**Staphylococcus aureus betA, Oxygen-dependent choline dehydrogenase [Q2FV11]**

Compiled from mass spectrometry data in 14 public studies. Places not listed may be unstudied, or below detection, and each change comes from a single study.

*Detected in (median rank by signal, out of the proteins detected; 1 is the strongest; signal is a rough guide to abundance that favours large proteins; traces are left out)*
* cultured cells; #580 of 1500 (12 studies, middle half 320 to 680)

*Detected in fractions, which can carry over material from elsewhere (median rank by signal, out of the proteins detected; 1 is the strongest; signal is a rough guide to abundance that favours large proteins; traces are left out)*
* cultured cells, cell surface; #110 of 750 (1 study)

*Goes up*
* Stk1 (pknB) disruption vs control sdrE disruption — Staphylococcus aureus USA300 JE2 transposon mutants grown overnight in Todd Hewitt broth — 2.5× (n=4)
* A549 cell infection environment vs TSB medium — ciprofloxacin-sensitive Staphylococcus aureus (strain NCTC 8325 background) — 4.3× (n=3)
* 6 µM L15 (5 h) vs DMSO — Staphylococcus aureus USA300 Lac (JE2) cells — 3.7× (n=4)
* 6 h vs 3 h of growth — cells of Staphylococcus aureus USA300 LAC grown in TSB — 3.5× (n=4)
* 16 h vs 3 h of growth — cells of Staphylococcus aureus USA300 LAC grown in TSB — 5.2× (n=4)
* cefazolin (16 µg/mL) vs untreated — Staphylococcus aureus USA300 JE2 cultures in BHI broth — 3× (n=3)
* growth in milk vs growth on BHI — Staphylococcus aureus JE2 (MRSA) cultures grown on agar — 7× (n=5)
* growth in milk vs growth on bovine serum — Staphylococcus aureus JE2 (MRSA) cultures grown on agar — 4.9× (n=5)

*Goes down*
* monensin-resistant mutant 1 vs susceptible parent strain — Staphylococcus aureus USA300 JE2 strains grown in Mueller-Hinton broth — 1.4× (n=2)
* monensin-resistant mutant 2 vs susceptible parent strain — Staphylococcus aureus USA300 JE2 strains grown in Mueller-Hinton broth — 2.7× (n=2)
* monensin-resistant mutant 3 vs susceptible parent strain — Staphylococcus aureus USA300 JE2 strains grown in Mueller-Hinton broth — 2.7× (n=2)
* monensin-resistant mutant 4 vs susceptible parent strain — Staphylococcus aureus USA300 JE2 strains grown in Mueller-Hinton broth — 3.2× (n=2)
* 500 µM 2,2-dipyridyl (6 h) vs untreated — Staphylococcus aureus USA300 LAC wild-type cells grown in TSB — 45× (n=3)